== si:ch1073-221c23.2, Danio rerio ==

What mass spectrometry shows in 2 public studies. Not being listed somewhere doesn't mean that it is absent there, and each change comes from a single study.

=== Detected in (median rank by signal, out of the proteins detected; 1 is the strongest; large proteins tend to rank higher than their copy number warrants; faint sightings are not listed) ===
  ventricle  no. 480 of 5000 (1 study)
  atrium  no. 750 of 5300 (1 study)
  heart  no. 510 of 1200 (1 study)